SLC12A7 Solute carrier family 12 member 7, Sus scrofa

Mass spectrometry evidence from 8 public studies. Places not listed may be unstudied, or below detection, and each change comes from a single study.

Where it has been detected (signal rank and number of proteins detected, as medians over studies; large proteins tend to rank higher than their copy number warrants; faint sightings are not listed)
- anterior pituitary cells: #2100 of 6400 (1 study)
- liver: #2200 of 5600 (1 study)
- pancreas: #2500 of 6900 (1 study)
- cecum: #1800 of 3500 (1 study)
- left ventricle: #2400 of 5000 (1 study)
- stomach pylorus: #2000 of 3000 (1 study)
- left atrium: #2700 of 5200 (1 study)
- right ventricle: #2800 of 5000 (1 study)
- right atrium: #2900 of 5200 (1 study)
- endometrium: #3100 of 5100 (1 study)
- pituitary gland: #4000 of 6400 (1 study)
- pancreatic ductal organoids: #4600 of 8300 (1 study)